tig (Trigger factor) in Akkermansia muciniphila [B2UQZ3]

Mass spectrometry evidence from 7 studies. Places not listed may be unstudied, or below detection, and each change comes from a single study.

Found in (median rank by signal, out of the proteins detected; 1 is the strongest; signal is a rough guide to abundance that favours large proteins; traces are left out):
• cultured cells  rank 150 of 1300 (5 studies, 81 to 260)
• feces (Mus musculus with Bacteroides caecimuris with Akkermansia muciniphila)  rank 1300 of 3900 (1 study)

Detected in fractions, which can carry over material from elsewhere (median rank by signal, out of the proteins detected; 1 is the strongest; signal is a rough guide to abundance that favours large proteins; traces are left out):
• cultured cells, EV-free supernatant  rank 110 of 1000 (1 study)
• cultured cells, extracellular vesicles  rank 160 of 1200 (1 study)

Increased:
• added Akkermansia muciniphila vs Bacteroides caecimuris alone, in control mice — feces of gnotobiotic mice colonized with Bacteroides caecimuris — quantified only in wild type, +Akkermansia (n=6)
• added Akkermansia muciniphila vs Bacteroides caecimuris alone, in Hsp60-deleted mice — feces of gnotobiotic mice colonized with Bacteroides caecimuris — quantified only in Hsp60 deletion, +Akkermansia (n=6)

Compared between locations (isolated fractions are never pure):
• extracellular vesicles vs EV-free supernatant — secreted fractions of Akkermansia muciniphila culture medium — 2.5× lower (n=3)